Dodecyl maltoside-extracted organelle fraction of mouse Ba/F3 cells expressing FLT3-ITD in the juxtamembrane domain, untreated (1 to 227 of 5917)

In this study, Ba/F3 mouse pro-B cells were driven by a FLT3 receptor with an internal tandem duplication in the juxtamembrane region, the inhibitor-sensitive variant. Untreated cells were extracted sequentially. The fourth step used the stronger non-ionic detergent n-dodecyl maltoside to solubilize membranes left over after the Tween-20 step.

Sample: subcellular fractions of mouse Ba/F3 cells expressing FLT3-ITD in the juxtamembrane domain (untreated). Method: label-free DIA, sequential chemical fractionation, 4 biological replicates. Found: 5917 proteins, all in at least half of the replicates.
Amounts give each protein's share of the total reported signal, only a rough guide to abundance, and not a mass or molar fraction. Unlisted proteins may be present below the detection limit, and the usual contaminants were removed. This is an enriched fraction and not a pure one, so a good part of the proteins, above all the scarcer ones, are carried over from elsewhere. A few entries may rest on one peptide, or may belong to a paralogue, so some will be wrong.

1. Hspe1 10 kDa heat shock protein, mitochondrial — 2.8%, annotated in: mitochondrion
2. Atp5f1b ATP synthase F(1) complex catalytic subunit beta, mitochondrial — 2%, annotated in: mitochondrion
3. Slc25a5 ADP/ATP translocase 2 — 1.7%, annotated in: mitochondrion and membrane
4. Hspa9 Stress-70 protein, mitochondrial — 1.5%, annotated in: mitochondrion and nucleus
5. Canx Calnexin — 1.3%, annotated in: endoplasmic reticulum and mitochondrion
6. Mdh2 Malate dehydrogenase, mitochondrial — 1.2%, annotated in: mitochondrion
7. Hspd1 60 kDa heat shock protein, mitochondrial — 1.2%, annotated in: mitochondrion
8. Slc25a3 Solute carrier family 25 member 3 — 0.98%, annotated in: mitochondrion
9. Prdx3 Thioredoxin-dependent peroxide reductase, mitochondrial — 0.86%, annotated in: mitochondrion and cytoplasm
10. Hspa8 Heat shock cognate 71 kDa protein — 0.64%, annotated in: cytoplasm and melanosome
11. Etfb Electron transfer flavoprotein subunit beta — 0.63%, annotated in: mitochondrion
12. Hist4h4 — 0.62%
13. Aldh2 Aldehyde dehydrogenase, mitochondrial — 0.62%, annotated in: mitochondrion
14. Trap1 Heat shock protein 75 kDa, mitochondrial — 0.59%, annotated in: mitochondrion
15. Hspa5 Endoplasmic reticulum chaperone BiP — 0.54%, annotated in: endoplasmic reticulum and melanosome
16. Ly6e Lymphocyte antigen 6E — 0.53%, annotated in: cell membrane
17. Sfxn1 Sideroflexin-1 — 0.52%, annotated in: mitochondrion
18. Vdac1 Non-selective voltage-gated ion channel VDAC1 — 0.51%, annotated in: mitochondrion and cell membrane
19. Aco2 Aconitate hydratase, mitochondrial — 0.51%, annotated in: mitochondrion
20. Mtco2 Cytochrome c oxidase subunit 2 — 0.49%, annotated in: mitochondrion
21. Cox4i1 Cytochrome c oxidase subunit 4 isoform 1, mitochondrial — 0.49%, annotated in: mitochondrion
22. Got2 Aspartate aminotransferase, mitochondrial — 0.49%, annotated in: mitochondrion and cell membrane
23. Hnrnpa2b1 Heterogeneous nuclear ribonucleoproteins A2/B1 — 0.48%, annotated in: nucleus and nucleoplasm
24. Cox5a Cytochrome c oxidase subunit 5A, mitochondrial — 0.47%, annotated in: mitochondrion
25. Hnrnpa1 Heterogeneous nuclear ribonucleoprotein A1 — 0.46%, annotated in: nucleus and cytoplasm
26. C1qbp Complement component 1 Q subcomponent-binding protein, mitochondrial — 0.44%, annotated in: mitochondrion and nucleus
27. Idh3a Isocitrate dehydrogenase [NAD] subunit alpha, mitochondrial — 0.44%, annotated in: mitochondrion
28. Phb2 Prohibitin-2 — 0.41%, annotated in: mitochondrion and cytoplasm
29. Prdx5 Peroxiredoxin-5, mitochondrial — 0.41%, annotated in: mitochondrion and cytoplasm
30. Sdhb Succinate dehydrogenase [ubiquinone] iron-sulfur subunit, mitochondrial — 0.4%, annotated in: mitochondrion
31. Rtn4 Reticulon-4 — 0.4%, annotated in: endoplasmic reticulum and cell membrane
32. Pdia3 Protein disulfide-isomerase A3 — 0.4%, annotated in: endoplasmic reticulum and melanosome
33. Vdac2 Non-selective voltage-gated ion channel VDAC2 — 0.39%, annotated in: mitochondrion and membrane
34. Cyb5b Cytochrome b5 type B — 0.37%, annotated in: mitochondrion
35. Slc2a3 Solute carrier family 2, facilitated glucose transporter member 3 — 0.36%, annotated in: cell membrane and perikaryon
36. Shmt2 Serine hydroxymethyltransferase, mitochondrial — 0.36%, annotated in: mitochondrion and cytoplasm
37. Rplp2 Large ribosomal subunit protein P2 — 0.36%
38. Phb — 0.36%
39. Cox6c Cytochrome c oxidase subunit 6C — 0.35%, annotated in: mitochondrion
40. Pdia6 Protein disulfide-isomerase A6 — 0.35%, annotated in: endoplasmic reticulum and cell membrane
41. Rtn3 Reticulon-3 — 0.35%, annotated in: endoplasmic reticulum and Golgi
42. Mthfd1l Monofunctional C1-tetrahydrofolate synthase, mitochondrial — 0.32%, annotated in: mitochondrion
43. Oat Ornithine aminotransferase, mitochondrial — 0.31%, annotated in: mitochondrion
44. Sdha Succinate dehydrogenase [ubiquinone] flavoprotein subunit, mitochondrial — 0.3%, annotated in: mitochondrion
45. Etfa Electron transfer flavoprotein subunit alpha, mitochondrial — 0.3%, annotated in: mitochondrion
46. Rab7a Ras-related protein Rab-7a — 0.3%, annotated in: cytoplasmic vesicle and phagosome membrane
47. Calr Calreticulin — 0.3%, annotated in: endoplasmic reticulum and cytoplasm
48. Vdac3 Non-selective voltage-gated ion channel VDAC3 — 0.3%, annotated in: mitochondrion and membrane
49. Rpn1 Dolichyl-diphosphooligosaccharide--protein glycosyltransferase subunit 1 — 0.29%, annotated in: endoplasmic reticulum
50. Ncl Nucleolin — 0.29%, annotated in: nucleus and nucleolus
51. Uqcrc1 Cytochrome b-c1 complex subunit 1, mitochondrial — 0.29%, annotated in: mitochondrion
52. Vapa Vesicle-associated membrane protein-associated protein A — 0.28%, annotated in: endoplasmic reticulum and cell membrane
53. Tmed10 Transmembrane emp24 domain-containing protein 10 — 0.28%, annotated in: endoplasmic reticulum and Golgi
54. Pdha1 Pyruvate dehydrogenase E1 component subunit alpha, somatic form, mitochondrial — 0.27%, annotated in: mitochondrion
55. Rpl18 Large ribosomal subunit protein eL18 — 0.27%, annotated in: cytoplasm and cytosol
56. Ssr1 Translocon-associated protein subunit alpha — 0.27%, annotated in: endoplasmic reticulum
57. Slc25a4 ADP/ATP translocase 1 — 0.26%, annotated in: mitochondrion and membrane
58. Hnrnpu Heterogeneous nuclear ribonucleoprotein U — 0.26%, annotated in: nucleus and chromosome
59. Tufm Elongation factor Tu, mitochondrial — 0.26%, annotated in: mitochondrion
60. Fam162a Protein FAM162A — 0.26%, annotated in: mitochondrion
61. Atp2a2 Sarcoplasmic/endoplasmic reticulum calcium ATPase 2 — 0.25%, annotated in: endoplasmic reticulum and sarcoplasmic reticulum membrane
62. Hsp90b1 Endoplasmin — 0.25%, annotated in: endoplasmic reticulum and sarcoplasmic reticulum lumen
63. Bsg Basigin — 0.25%, annotated in: cell membrane and photoreceptor inner segment
64. Rpl27a Large ribosomal subunit protein uL15 — 0.25%, annotated in: cytoplasm
65. Rpl7a Large ribosomal subunit protein eL8 — 0.25%, annotated in: cytoplasm
66. Glrx5 Glutaredoxin-related protein 5, mitochondrial — 0.25%, annotated in: mitochondrion
67. Dlat Dihydrolipoyllysine-residue acetyltransferase component of pyruvate dehydrogenase complex, mitochondrial — 0.24%, annotated in: mitochondrion
68. Me2 NAD-dependent malic enzyme, mitochondrial — 0.24%, annotated in: mitochondrion
69. Oxct1 Succinyl-CoA:3-ketoacid coenzyme A transferase 1, mitochondrial — 0.24%, annotated in: mitochondrion
70. Uqcrc2 Cytochrome b-c1 complex subunit 2, mitochondrial — 0.24%, annotated in: mitochondrion
71. Rpl14 Large ribosomal subunit protein eL14 — 0.24%, annotated in: cytoplasm
72. P4hb Protein disulfide-isomerase — 0.23%, annotated in: endoplasmic reticulum and melanosome
73. Nsf Vesicle-fusing ATPase — 0.23%, annotated in: cytoplasm
74. Npm1 Nucleophosmin — 0.23%, annotated in: nucleus and nucleolus
75. Hadhb Trifunctional enzyme subunit beta, mitochondrial — 0.23%, annotated in: mitochondrion and endoplasmic reticulum
76. Mrpl12 Large ribosomal subunit protein bL12m — 0.23%, annotated in: mitochondrion
77. Atp5f1d ATP synthase F(1) complex subunit delta, mitochondrial — 0.22%, annotated in: mitochondrion
78. Fh Fumarate hydratase, mitochondrial — 0.22%, annotated in: mitochondrion and cytoplasm
79. Ak4 Adenylate kinase 4, mitochondrial — 0.22%, annotated in: mitochondrion
80. Rpsa Small ribosomal subunit protein uS2 — 0.22%, annotated in: cell membrane and cytoplasm
81. Rab6a Ras-related protein Rab-6A — 0.22%, annotated in: Golgi and cytoplasmic vesicle
82. Hibadh 3-hydroxyisobutyrate dehydrogenase, mitochondrial — 0.21%, annotated in: mitochondrion
83. Idh3b — 0.21%
84. Atp2a3 Sarcoplasmic/endoplasmic reticulum calcium ATPase 3 — 0.21%, annotated in: endoplasmic reticulum and sarcoplasmic reticulum membrane
85. Vcp Transitional endoplasmic reticulum ATPase — 0.21%, annotated in: cytoplasm and cytosol
86. Lrrc59 Leucine-rich repeat-containing protein 59 — 0.21%, annotated in: microsome membrane and endoplasmic reticulum
87. Atp5mg ATP synthase F(0) complex subunit g, mitochondrial — 0.2%, annotated in: mitochondrion
88. Lman1 Protein ERGIC-53 — 0.2%, annotated in: endoplasmic reticulum and Golgi
89. Suclg1 Succinate--CoA ligase [ADP/GDP-forming] subunit alpha, mitochondrial — 0.2%, annotated in: mitochondrion
90. Tmed9 Transmembrane emp24 domain-containing protein 9 — 0.2%, annotated in: endoplasmic reticulum and Golgi
91. Ddost Dolichyl-diphosphooligosaccharide--protein glycosyltransferase 48 kDa subunit — 0.2%, annotated in: endoplasmic reticulum
92. Lonp1 Lon protease homolog, mitochondrial — 0.2%, annotated in: mitochondrion
93. Hnrnpab Heterogeneous nuclear ribonucleoprotein A/B — 0.2%, annotated in: nucleus and cytoplasm
94. Rps28 Small ribosomal subunit protein eS28 — 0.2%, annotated in: cytoplasm and cytosol
95. Pgrmc1 Membrane-associated progesterone receptor component 1 — 0.19%, annotated in: microsome membrane and endoplasmic reticulum
96. Hnrnpc Heterogeneous nuclear ribonucleoproteins C1/C2 — 0.19%, annotated in: nucleus
97. Hsp90ab1 Heat shock protein HSP 90-beta — 0.19%, annotated in: cytoplasm and melanosome
98. Hnrnpk Heterogeneous nuclear ribonucleoprotein K — 0.19%, annotated in: cytoplasm and nucleus
99. Lman2 Vesicular integral-membrane protein VIP36 — 0.19%, annotated in: Golgi
100. Atp1b3 Sodium/potassium-transporting ATPase subunit beta-3 — 0.19%, annotated in: apical cell membrane and basolateral cell membrane
101. Rpl12 Large ribosomal subunit protein uL11 — 0.18%, annotated in: cytoplasm
102. Rab5c Ras-related protein Rab-5C — 0.18%, annotated in: cell membrane and early endosome membrane
103. Rpl13 Large ribosomal subunit protein eL13 — 0.18%, annotated in: cytoplasm
104. Rab33b Ras-related protein Rab-33B — 0.18%, annotated in: Golgi and preautophagosomal structure membrane
105. Slc25a12 Electrogenic aspartate/glutamate antiporter SLC25A12, mitochondrial — 0.18%, annotated in: mitochondrion
106. Acat1 Acetyl-CoA acetyltransferase, mitochondrial — 0.18%, annotated in: mitochondrion
107. Hadha Trifunctional enzyme subunit alpha, mitochondrial — 0.18%, annotated in: mitochondrion
108. Pdhb Pyruvate dehydrogenase E1 component subunit beta, mitochondrial — 0.18%, annotated in: mitochondrion
109. Ndufs1 NADH-ubiquinone oxidoreductase 75 kDa subunit, mitochondrial — 0.17%, annotated in: mitochondrion
110. Rpl4 Large ribosomal subunit protein uL4 — 0.17%, annotated in: cytoplasm
111. Cyc1 Cytochrome c1, heme protein, mitochondrial — 0.17%, annotated in: mitochondrion
112. Suclg2 Succinate--CoA ligase [GDP-forming] subunit beta, mitochondrial — 0.17%, annotated in: mitochondrion
113. Slc3a2 Amino acid transporter heavy chain SLC3A2 — 0.17%, annotated in: apical cell membrane and cell membrane
114. Dld Dihydrolipoyl dehydrogenase, mitochondrial — 0.17%, annotated in: mitochondrion and nucleus
115. Atp1a1 Sodium/potassium-transporting ATPase subunit alpha-1 — 0.17%, annotated in: cell membrane and basolateral cell membrane
116. Ak3 GTP:AMP phosphotransferase AK3, mitochondrial — 0.17%, annotated in: mitochondrion
117. Rps25 Small ribosomal subunit protein eS25 — 0.17%, annotated in: cytoplasm
118. Rps3 Small ribosomal subunit protein uS3 — 0.17%, annotated in: cytoplasm and nucleus
119. Sod2 Superoxide dismutase [Mn], mitochondrial — 0.16%, annotated in: mitochondrion
120. Gls Glutaminase kidney isoform, mitochondrial — 0.16%, annotated in: mitochondrion and cytoplasm
121. Por NADPH--cytochrome P450 reductase — 0.16%, annotated in: endoplasmic reticulum
122. Ppia Peptidyl-prolyl cis-trans isomerase A — 0.16%, annotated in: cytoplasm and secreted
123. Cs Citrate synthase, mitochondrial — 0.16%, annotated in: mitochondrion
124. Aifm1 Apoptosis-inducing factor 1, mitochondrial — 0.15%, annotated in: mitochondrion and cytoplasm
125. Clpp ATP-dependent Clp protease proteolytic subunit, mitochondrial — 0.15%, annotated in: mitochondrion
126. Ak2 Adenylate kinase 2, mitochondrial — 0.15%, annotated in: mitochondrion
127. Pkm Pyruvate kinase PKM — 0.15%, annotated in: cytoplasm and nucleus
128. Tomm40 Mitochondrial import receptor subunit TOM40 homolog — 0.15%, annotated in: mitochondrion
129. Rps13 Small ribosomal subunit protein uS15 — 0.15%, annotated in: cytoplasm and nucleus
130. Rpn2 Dolichyl-diphosphooligosaccharide--protein glycosyltransferase subunit 2 — 0.15%, annotated in: endoplasmic reticulum
131. Mlec Malectin — 0.14%, annotated in: endoplasmic reticulum
132. Dlst Dihydrolipoyllysine-residue succinyltransferase component of 2-oxoglutarate dehydrogenase complex, mitochondrial — 0.14%, annotated in: mitochondrion and nucleus
133. Rpl26 Large ribosomal subunit protein uL24 — 0.14%, annotated in: cytoplasm
134. Map3k19 Mitogen-activated protein kinase kinase kinase 19 — 0.14%
135. Hist1h1e — 0.14%
136. Rps6 Small ribosomal subunit protein eS6 — 0.14%, annotated in: cytoplasm and nucleus
137. Fam3c Protein FAM3C — 0.14%, annotated in: secreted and cytoplasmic vesicle
138. Rplp0 Large ribosomal subunit protein uL10 — 0.14%, annotated in: nucleus and cytoplasm
139. Rps8 Small ribosomal subunit protein eS8 — 0.13%, annotated in: cytoplasm and membrane
140. Rpl6 Large ribosomal subunit protein eL6 — 0.13%, annotated in: cytoplasm and cytosol
141. Hnrnpd Heterogeneous nuclear ribonucleoprotein D0 — 0.13%, annotated in: nucleus and cytoplasm
142. Ndufv2 NADH dehydrogenase [ubiquinone] flavoprotein 2, mitochondrial — 0.13%, annotated in: mitochondrion
143. Rab1b Ras-related protein Rab-1B — 0.13%, annotated in: cytoplasm and membrane
144. Eci1 Enoyl-CoA delta isomerase 1, mitochondrial — 0.13%, annotated in: mitochondrion
145. Lrpprc Leucine-rich PPR motif-containing protein, mitochondrial — 0.13%, annotated in: mitochondrion and nucleus
146. Gnai2 Guanine nucleotide-binding protein G(i) subunit alpha-2 — 0.13%, annotated in: cytoplasm and cytoskeleton
147. Rab15 Ras-related protein Rab-15 — 0.13%, annotated in: cell membrane
148. Uqcrq Cytochrome b-c1 complex subunit 8 — 0.13%, annotated in: mitochondrion
149. Gfm1 Elongation factor G, mitochondrial — 0.13%, annotated in: mitochondrion
150. Rps3a Small ribosomal subunit protein eS1 — 0.13%, annotated in: cytoplasm and nucleus
151. Atl3 Atlastin-3 — 0.12%, annotated in: endoplasmic reticulum
152. Rps14 Small ribosomal subunit protein uS11 — 0.12%, annotated in: cytoplasm and nucleus
153. Glud1 Glutamate dehydrogenase 1, mitochondrial — 0.12%, annotated in: mitochondrion and endoplasmic reticulum
154. Rpl7 Large ribosomal subunit protein uL30 — 0.12%, annotated in: cytoplasm
155. Ifitm1 Interferon-induced transmembrane protein 1 — 0.12%, annotated in: cell membrane and lysosome
156. Cyb5r3 NADH-cytochrome b5 reductase 3 — 0.12%, annotated in: endoplasmic reticulum and mitochondrion
157. Idh3g Isocitrate dehydrogenase [NAD] subunit gamma 1, mitochondrial — 0.12%, annotated in: mitochondrion
158. Timm50 Mitochondrial import inner membrane translocase subunit TIM50 — 0.12%, annotated in: mitochondrion
159. Gnb2 Guanine nucleotide-binding protein G(I)/G(S)/G(T) subunit beta-2 — 0.12%, annotated in: cytoplasm and perinuclear region
160. Rack1 Small ribosomal subunit protein RACK1 — 0.12%, annotated in: cell membrane and cytoplasm
161. Ndufa4 Cytochrome c oxidase subunit NDUFA4 — 0.12%, annotated in: mitochondrion
162. Grpel1 GrpE protein homolog 1, mitochondrial — 0.12%, annotated in: mitochondrion
163. Rpl23 Large ribosomal subunit protein uL14 — 0.12%, annotated in: cytoplasm
164. Acads Short-chain specific acyl-CoA dehydrogenase, mitochondrial — 0.12%, annotated in: mitochondrion
165. Slc25a11 Mitochondrial 2-oxoglutarate/malate carrier protein — 0.12%, annotated in: mitochondrion
166. Tm9sf2 Transmembrane 9 superfamily member 2 — 0.11%, annotated in: endosome membrane and Golgi
167. Tmed2 Transmembrane emp24 domain-containing protein 2 — 0.11%, annotated in: cytoplasmic vesicle membrane and cytoplasmic vesicle
168. Pck2 Phosphoenolpyruvate carboxykinase [GTP], mitochondrial — 0.11%, annotated in: mitochondrion
169. M6pr Cation-dependent mannose-6-phosphate receptor — 0.11%, annotated in: lysosome
170. Tmem165 Putative divalent cation/proton antiporter TMEM165 — 0.11%, annotated in: Golgi
171. Ndufa2 NADH dehydrogenase [ubiquinone] 1 alpha subcomplex subunit 2 — 0.11%, annotated in: mitochondrion
172. Rps9 Small ribosomal subunit protein uS4 — 0.11%, annotated in: cytoplasm and nucleus
173. Hnrnpf Heterogeneous nuclear ribonucleoprotein F — 0.11%, annotated in: nucleus and nucleoplasm
174. Slc25a13 Electrogenic aspartate/glutamate antiporter SLC25A13, mitochondrial — 0.11%, annotated in: mitochondrion
175. Ssr4 Translocon-associated protein subunit delta — 0.11%, annotated in: endoplasmic reticulum
176. Rpl5 Large ribosomal subunit protein uL18 — 0.11%, annotated in: cytoplasm and nucleus
177. Reep5 Receptor expression-enhancing protein 5 — 0.11%, annotated in: endoplasmic reticulum and sarcoplasmic reticulum membrane
178. Cd44 CD44 antigen — 0.11%, annotated in: cell membrane and cell projection
179. Ybx1 Y-box-binding protein 1 — 0.11%, annotated in: cytoplasm and nucleus
180. Esyt1 Extended synaptotagmin-1 — 0.11%, annotated in: endoplasmic reticulum and cell membrane
181. Tmx3 Protein disulfide-isomerase TMX3 — 0.11%, annotated in: endoplasmic reticulum
182. Hnrnpa0 Heterogeneous nuclear ribonucleoprotein A0 — 0.11%, annotated in: nucleus
183. Cd47 Leukocyte surface antigen CD47 — 0.11%, annotated in: cell membrane
184. Fv4 Retrovirus-related Env polyprotein from Fv-4 locus — 0.11%
185. Stoml2 Stomatin-like protein 2, mitochondrial — 0.11%, annotated in: cell membrane and mitochondrion
186. Tmed5 Transmembrane emp24 domain-containing protein 5 — 0.11%, annotated in: endoplasmic reticulum and Golgi
187. Tmed7 — 0.11%
188. Rps19 Small ribosomal subunit protein eS19 — 0.1%, annotated in: cytoplasm and nucleus
189. Pfn1 Profilin-1 — 0.1%, annotated in: cytoplasm and cytoskeleton
190. Nucb1 Nucleobindin-1 — 0.1%, annotated in: Golgi and cytoplasm
191. Rpl17 Large ribosomal subunit protein uL22 — 0.1%, annotated in: cytoplasm
192. Fkbp8 Peptidyl-prolyl cis-trans isomerase FKBP8 — 0.1%, annotated in: mitochondrion
193. Cpt2 Carnitine O-palmitoyltransferase 2, mitochondrial — 0.1%, annotated in: mitochondrion
194. Rpl27 Large ribosomal subunit protein eL27 — 0.1%, annotated in: cytoplasm and cytosol
195. Tomm70 Mitochondrial import receptor subunit TOM70 — 0.1%, annotated in: mitochondrion
196. Rpl36 Large ribosomal subunit protein eL36 — 0.1%, annotated in: cytoplasm and cytosol
197. Ifitm3 Interferon-induced transmembrane protein 3 — 0.1%, annotated in: cell membrane and late endosome membrane
198. Aldh18a1 Delta-1-pyrroline-5-carboxylate synthase — 0.1%, annotated in: mitochondrion
199. Asph Aspartyl/asparaginyl beta-hydroxylase — 0.099%, annotated in: endoplasmic reticulum and sarcoplasmic reticulum membrane
200. Ftl1 Ferritin light chain 1 — 0.099%, annotated in: cytoplasm and cytoplasmic vesicle
201. Itga2b Integrin alpha-IIb — 0.098%, annotated in: membrane
202. Tomm22 Mitochondrial import receptor subunit TOM22 homolog — 0.098%, annotated in: mitochondrion
203. Rpl31 Large ribosomal subunit protein eL31 — 0.098%, annotated in: cytoplasm
204. Acadl Long-chain specific acyl-CoA dehydrogenase, mitochondrial — 0.097%, annotated in: mitochondrion
205. Atp5me ATP synthase F(0) complex subunit e, mitochondrial — 0.097%, annotated in: mitochondrion
206. Uqcr10 Cytochrome b-c1 complex subunit 9 — 0.096%, annotated in: mitochondrion
207. Rpl10a Large ribosomal subunit protein uL1 — 0.096%, annotated in: cytoplasm
208. Sucla2 Succinate--CoA ligase [ADP-forming] subunit beta, mitochondrial — 0.096%, annotated in: mitochondrion
209. Timm44 Mitochondrial import inner membrane translocase subunit TIM44 — 0.096%, annotated in: mitochondrion
210. Stt3a Dolichyl-diphosphooligosaccharide--protein glycosyltransferase subunit STT3A — 0.096%, annotated in: endoplasmic reticulum
211. Hnrnpl Heterogeneous nuclear ribonucleoprotein L — 0.096%, annotated in: nucleus and nucleoplasm
212. Lgals1 Galectin-1 — 0.095%, annotated in: secreted and extracellular space
213. Rpl30 Large ribosomal subunit protein eL30 — 0.095%, annotated in: cytoplasm
214. Ptprc Receptor-type tyrosine-protein phosphatase C — 0.095%, annotated in: cell membrane and membrane raft
215. Rab18 Ras-related protein Rab-18 — 0.094%, annotated in: endoplasmic reticulum and Golgi
216. Cdipt CDP-diacylglycerol--inositol 3-phosphatidyltransferase — 0.094%, annotated in: endoplasmic reticulum and cell membrane
217. Cisd2 CDGSH iron-sulfur domain-containing protein 2 — 0.094%, annotated in: endoplasmic reticulum and mitochondrion
218. Tm9sf3 Transmembrane 9 superfamily member 3 — 0.094%, annotated in: membrane
219. Rpl38 Large ribosomal subunit protein eL38 — 0.093%, annotated in: cytoplasm
220. Rab2a Ras-related protein Rab-2A — 0.093%, annotated in: endoplasmic reticulum and melanosome
221. Uqcrfs1 Cytochrome b-c1 complex subunit Rieske, mitochondrial — 0.093%, annotated in: mitochondrion
222. Iars2 Isoleucine--tRNA ligase, mitochondrial — 0.092%, annotated in: mitochondrion
223. Cyb5a Cytochrome b5 — 0.092%, annotated in: endoplasmic reticulum and microsome membrane
224. Surf4 Surfeit locus protein 4 — 0.092%, annotated in: endoplasmic reticulum and Golgi
225. Pmpcb Mitochondrial-processing peptidase subunit beta — 0.091%, annotated in: mitochondrion
226. Fau Ubiquitin-like FUBI-ribosomal protein eS30 fusion protein — 0.091%, annotated in: nucleus and cytoplasm
227. Pcca Propionyl-CoA carboxylase alpha chain, mitochondrial — 0.091%, annotated in: mitochondrion

The top of the list is mostly mitochondrial: ATP synthase beta, the ADP/ATP and phosphate carriers, the VDAC channels, cytochrome c oxidase subunits, succinate dehydrogenase and prohibitins, alongside matrix chaperones and enzymes. Calnexin and the reticulons Rtn3 and Rtn4 add endoplasmic reticulum membrane. Some hnRNPs and histone H4 also appear, a sign of nuclear carry-over.